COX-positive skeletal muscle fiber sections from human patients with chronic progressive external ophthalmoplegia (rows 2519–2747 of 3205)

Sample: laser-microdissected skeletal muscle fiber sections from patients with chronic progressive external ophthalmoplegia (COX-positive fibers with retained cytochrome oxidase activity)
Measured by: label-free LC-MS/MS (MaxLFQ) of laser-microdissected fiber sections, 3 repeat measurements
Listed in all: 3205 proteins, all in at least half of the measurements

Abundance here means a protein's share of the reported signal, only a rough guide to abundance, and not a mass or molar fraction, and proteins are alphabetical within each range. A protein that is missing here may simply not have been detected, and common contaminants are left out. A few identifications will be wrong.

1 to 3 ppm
gene	protein
ABI3BP	Target of Nesh-SH3
ACAT2	Acetyl-CoA acetyltransferase, cytosolic
ACBD3	Golgi resident protein GCP60
ACTR2	Actin-related protein 2
ACTR3	Actin-related protein 3
ADI1	Acireductone dioxygenase
AGK	Acylglycerol kinase, mitochondrial
AIP	AH receptor-interacting protein
AP3B1	AP-3 complex subunit beta-1
API5	Apoptosis inhibitor 5
APIP	Methylthioribulose-1-phosphate dehydratase
APRT	Adenine phosphoribosyltransferase
ARHGAP18	Rho GTPase-activating protein 18
ARHGAP22	Rho GTPase-activating protein 22
ARHGAP29	Rho GTPase-activating protein 29
ARPC3	Actin-related protein 2/3 complex subunit 3
ARPC5L	Actin-related protein 2/3 complex subunit 5-like protein
ASPH	Aspartyl/asparaginyl beta-hydroxylase
BAZ1B	Tyrosine-protein kinase BAZ1B
BRD7	Bromodomain-containing protein 7
BRPF3	Bromodomain and PHD finger-containing protein 3
CCBE1	Collagen and calcium-binding EGF domain-containing protein 1
CDC42BPB	Serine/threonine-protein kinase MRCK beta
CDC45	Cell division control protein 45 homolog
CEBPZ	CCAAT/enhancer-binding protein zeta
CEP128	Centrosomal protein of 128 kDa
CES2	Cocaine esterase
COASY	Bifunctional coenzyme A synthase
COG4	Conserved oligomeric Golgi complex subunit 4
CPSF7	Cleavage and polyadenylation specificity factor subunit 7
CROCC	Rootletin
CTTN	Src substrate cortactin
DCAF13	DDB1- and CUL4-associated factor 13
DHFR	Dihydrofolate reductase
DHODH	Dihydroorotate dehydrogenase (quinone), mitochondrial
DHTKD1	2-oxoadipate dehydrogenase complex component E1
DIP2C	Disco-interacting protein 2 homolog C
DLC1	Rho GTPase-activating protein 7
DNAJC3	DnaJ homolog subfamily C member 3
DOCK1	Dedicator of cytokinesis protein 1
DYRK1A	Dual specificity tyrosine-phosphorylation-regulated kinase 1A
EHBP1	EH domain-binding protein 1
EI24	Etoposide-induced protein 2.4 homolog
EIF5	Eukaryotic translation initiation factor 5
ELOA	Elongin-A
ELP1	Elongator complex protein 1
EML4	Echinoderm microtubule-associated protein-like 4
ERH	Enhancer of rudimentary homolog
ERP44	Endoplasmic reticulum resident protein 44
FAM3C	Protein FAM3C
FASN	Fatty acid synthase
FKBP4	Peptidyl-prolyl cis-trans isomerase FKBP4
FKBP8	Peptidyl-prolyl cis-trans isomerase FKBP8
FNDC3A	Fibronectin type-III domain-containing protein 3A
FOCAD	Focadhesin
G6PD	Glucose-6-phosphate 1-dehydrogenase
GBP1	Guanylate-binding protein 1
GCAT	2-amino-3-ketobutyrate coenzyme A ligase, mitochondrial
GEMIN5	Gem-associated protein 5
GMPS	GMP synthase [glutamine-hydrolyzing]
GNL2	Nucleolar GTP-binding protein 2
GNL3	Guanine nucleotide-binding protein-like 3
GNPTAB	N-acetylglucosamine-1-phosphotransferase subunits alpha/beta
GUF1	Translation factor GUF1, mitochondrial
HINT3	Adenosine 5'-monophosphoramidase HINT3
HMGCL	Hydroxymethylglutaryl-CoA lyase, mitochondrial
HOOK3	Protein Hook homolog 3
IBA57	Iron-sulfur cluster assembly factor IBA57, mitochondrial
IGLL5	Immunoglobulin lambda-like polypeptide 5
ISOC1	Isochorismatase domain-containing protein 1
IST1	IST1 homolog
KCTD3	BTB/POZ domain-containing protein KCTD3
KIF23	Kinesin-like protein KIF23
LACTB2	Endoribonuclease LACTB2
LCP1	Plastin-2
LIMCH1	LIM and calponin homology domains-containing protein 1
LYPLA2	Acyl-protein thioesterase 2
MAGED2	Melanoma-associated antigen D2
MAN2C1	Alpha-mannosidase 2C1
MATR3	Matrin-3
MCM2	DNA replication licensing factor MCM2
MCM6	DNA replication licensing factor MCM6
ME2	NAD-dependent malic enzyme, mitochondrial
MEX3D	RNA-binding protein MEX3D
MME	Neprilysin
MMP14	Matrix metalloproteinase-14
MOGS	Mannosyl-oligosaccharide glucosidase
MRC2	C-type mannose receptor 2
MRPL43	Large ribosomal subunit protein mL43
MRPS25	Small ribosomal subunit protein mS25
MRTO4	mRNA turnover protein 4 homolog
MSI2	RNA-binding protein Musashi homolog 2
MTCH1	Mitochondrial carrier homolog 1
MUL1	Mitochondrial ubiquitin ligase activator of NFKB 1
MYBBP1A	Myb-binding protein 1A
MYH11	Myosin-11
NAA15	N-alpha-acetyltransferase 15, NatA auxiliary subunit
NAA20	N-alpha-acetyltransferase 20
NAE1	NEDD8-activating enzyme E1 regulatory subunit
NAPA	Alpha-soluble NSF attachment protein
NFIC	Nuclear factor 1 C-type
NIBAN2	Protein Niban 2
NQO1	NAD(P)H dehydrogenase [quinone] 1
NT5DC3	5'-nucleotidase domain-containing protein 3
NUCB1	Nucleobindin-1
NUP214	Nuclear pore complex protein Nup214
NUP93	Nuclear pore complex protein Nup93
OXR1	Oxidation resistance protein 1
P4HA1	Prolyl 4-hydroxylase subunit alpha-1
PABPC1/PABPC3	Polyadenylate-binding protein 1
PAK2	Serine/threonine-protein kinase PAK 2
PCCA	Propionyl-CoA carboxylase alpha chain, mitochondrial
PCYT2	Ethanolamine-phosphate cytidylyltransferase
PDGFRB	Platelet-derived growth factor receptor beta
PDIA5	Protein disulfide-isomerase A5
PDLIM4	PDZ and LIM domain protein 4
PDXP	Chronophin
PES1	Pescadillo homolog
PGM2L1	Glucose 1,6-bisphosphate synthase
PGM3	Phosphoacetylglucosamine mutase
PICALM	Phosphatidylinositol-binding clathrin assembly protein
PITPNB	Phosphatidylinositol transfer protein beta isoform
PLCD1	1-phosphatidylinositol 4,5-bisphosphate phosphodiesterase delta-1
PML	Protein PML
POLA1	DNA polymerase alpha catalytic subunit
POLDIP2	Polymerase delta-interacting protein 2
POLR1G	DNA-directed RNA polymerase I subunit RPA34
PRPF31	U4/U6 small nuclear ribonucleoprotein Prp31
RAB11FIP5	Rab11 family-interacting protein 5
RABL3	Rab-like protein 3
RASA1	Ras GTPase-activating protein 1
RBMS1	RNA-binding motif, single-stranded-interacting protein 1
RCSD1	CapZ-interacting protein
RPL3	Large ribosomal subunit protein uL3
RPS15	Small ribosomal subunit protein uS19
RTCA	RNA 3'-terminal phosphate cyclase
RUVBL1	RuvB-like 1
SCO1	Protein SCO1 homolog, mitochondrial
SCP2	Sterol carrier protein 2
SCRN2	Secernin-2
SEC23IP	SEC23-interacting protein
SEPTIN2	Septin-2
SETD3	Actin-histidine N-methyltransferase
SF3B1	Splicing factor 3B subunit 1
SFXN1	Sideroflexin-1
SLC38A1	Sodium-coupled neutral amino acid symporter 1
SNAP29	Synaptosomal-associated protein 29
SNX2	Sorting nexin-2
SPART	Spartin
SQOR	Sulfide:quinone oxidoreductase, mitochondrial
STRN3	Striatin-3
SUPV3L1	ATP-dependent RNA helicase SUPV3L1, mitochondrial
TBC1D10B	TBC1 domain family member 10B
THOC5	THO complex subunit 5
TIMM9	Mitochondrial import inner membrane translocase subunit Tim9
TIMMDC1	Complex I assembly factor TIMMDC1, mitochondrial
TJP1	Tight junction protein 1
TMED4	Transmembrane emp24 domain-containing protein 4
TMEM161A	Transmembrane protein 161A
TNPO1	Transportin-1
TNS1	Tensin 1
TOM1L1	TOM1-like protein 1
TOP2A	DNA topoisomerase 2-alpha
TRAPPC12	Trafficking protein particle complex subunit 12
TRAPPC2L	Trafficking protein particle complex subunit 2-like protein
TRAPPC5	Trafficking protein particle complex subunit 5
TRIP11	Thyroid receptor-interacting protein 11
TUBB3	Tubulin beta-3 chain
UBA6	Ubiquitin-like modifier-activating enzyme 6
UBE2K	Ubiquitin-conjugating enzyme E2 K
ULK3	Serine/threonine-protein kinase ULK3
USP32	Ubiquitin carboxyl-terminal hydrolase 32
UTP20	Small subunit processome component 20 homolog
VPS29	Vacuolar protein sorting-associated protein 29
VPS53	Vacuolar protein sorting-associated protein 53 homolog
WBP2	WW domain-binding protein 2
WDR43	WD repeat-containing protein 43
XPOT	Exportin-T
ZFYVE1	Zinc finger FYVE domain-containing protein 1
ZFYVE26	Zinc finger FYVE domain-containing protein 26
ZMPSTE24	CAAX prenyl protease 1 homolog
ZNF598	E3 ubiquitin-protein ligase ZNF598

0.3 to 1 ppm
gene	protein
ACSL3	Fatty acid CoA ligase Acsl3
AGA	N(4)-(beta-N-acetylglucosaminyl)-L-asparaginase
ARHGEF2	Rho guanine nucleotide exchange factor 2
ATP1A1	Sodium/potassium-transporting ATPase subunit alpha-1
CARM1	Histone-arginine methyltransferase CARM1
CIP2A	Protein CIP2A
DIAPH1	Protein diaphanous homolog 1
DYNC1LI1	Cytoplasmic dynein 1 light intermediate chain 1
HMOX1	Heme oxygenase 1
HSPA12A	Heat shock 70 kDa protein 12A
ITGAV	Integrin alpha-V
KAT2A/KAT2B	Histone acetyltransferase KAT2A
LRPAP1	Alpha-2-macroglobulin receptor-associated protein
MAP7D1	MAP7 domain-containing protein 1
MCCC2	Methylcrotonoyl-CoA carboxylase beta chain, mitochondrial
MED26	Mediator of RNA polymerase II transcription subunit 26
NFS1	Cysteine desulfurase
NHERF2	Na(+)/H(+) exchange regulatory cofactor NHE-RF2
NIT1	Deaminated glutathione amidase
NUSAP1	Nucleolar and spindle-associated protein 1
OSBPL2	Oxysterol-binding protein-related protein 2
PAK1IP1	p21-activated protein kinase-interacting protein 1
PALLD	Palladin
PC	Pyruvate carboxylase, mitochondrial
PNKD	Probable thioesterase PNKD
PNPT1	Polyribonucleotide nucleotidyltransferase 1, mitochondrial
POLR1D	DNA-directed RNA polymerases I and III subunit RPAC2
PRMT1	Protein arginine N-methyltransferase 1
PRPF6	Pre-mRNA-processing factor 6
PSMD5	26S proteasome non-ATPase regulatory subunit 5
PSPH	Phosphoserine phosphatase
PTMS	Parathymosin
PTPA	Serine/threonine-protein phosphatase 2A activator
RARS1	Arginine--tRNA ligase, cytoplasmic
RNF114	E3 ubiquitin-protein ligase RNF114
SEC13	Protein SEC13 homolog
SF3A3	Splicing factor 3A subunit 3
SPARCL1	SPARC-like protein 1
STAT1	Signal transducer and activator of transcription 1-alpha/beta
TCIRG1	V-type proton ATPase 116 kDa subunit a 3
TIAL1	Nucleolysin TIAR
UBQLN1	Ubiquilin-1
UBR5	E3 ubiquitin-protein ligase UBR5
UROD	Uroporphyrinogen decarboxylase
USP13	Ubiquitin carboxyl-terminal hydrolase 13
VPS4B	Vacuolar protein sorting-associated protein 4B
ZNF292	Zinc finger protein 292